# CCN6 (Cellular communication network factor 6) in Homo sapiens

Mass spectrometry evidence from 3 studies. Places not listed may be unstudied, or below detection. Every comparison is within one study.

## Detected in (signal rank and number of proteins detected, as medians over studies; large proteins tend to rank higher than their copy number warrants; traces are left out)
- articular cartilage | #1100 of 3800 (2 studies, 420 to 1700)
- nucleus pulposus | #550 of 830 (1 study)
- NP/inner annulus fibrosus | #680 of 990 (1 study)
- inner annulus fibrosus | #680 of 970 (1 study)